## Safb2, Scaffold attachment factor B2, Rattus norvegicus

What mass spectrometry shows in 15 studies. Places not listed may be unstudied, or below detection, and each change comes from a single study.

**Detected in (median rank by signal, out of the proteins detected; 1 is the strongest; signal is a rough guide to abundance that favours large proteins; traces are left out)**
bone marrow mesenchymal stromal cells — no. 1000 of 7300 (1 study)
INS-1E cells — no. 1900 of 10000 (1 study)
R28 cells — no. 1400 of 4200 (1 study)
INS-1 cells — no. 2100 of 5000 (1 study)
spinal cord — no. 2700 of 7100 (1 study)
neurointermediate lobe of pituitary — no. 3200 of 7400 (2 studies, 2900 to 3600)
atrial cardiomyocytes — no. 2600 of 4400 (1 study)
heart primordium — no. 3900 of 7200 (1 study)
cardiomyocytes — no. 3200 of 4700 (2 studies, 2800 to 3600)
heart — no. 3800 of 6700 (1 study)
glomerulus — no. 3700 of 6200 (1 study)
kidney tubules — no. 3900 of 5900 (1 study)
NR8383 cells — no. 3900 of 6000 (1 study)

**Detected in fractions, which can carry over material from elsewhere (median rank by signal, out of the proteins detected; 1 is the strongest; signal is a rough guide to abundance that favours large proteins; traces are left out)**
INS-1E cells, nucleus — no. 330 of 9300 (1 study)
INS-1E cells, membranes — no. 2000 of 9300 (1 study)

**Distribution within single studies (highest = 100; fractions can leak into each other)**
fractions of INS-1E cells: nucleus 100, whole 8, membranes 7, cytoplasm 2

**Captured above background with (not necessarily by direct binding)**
streptavidin pull-downs of biotinylated proteins from neonatal rat ventricular cardiomyocytes expressing BioID2; Cypher-BioID2 pull-down vs BioID2 alone: 2.8x (n=3)

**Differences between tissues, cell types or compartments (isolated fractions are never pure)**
Rattus norvegicus INS-1E cells; cytoplasm vs total lysate: 7.1x lower (n=3)
Rattus norvegicus INS-1E cells; nucleus vs total lysate: 12x higher (n=3)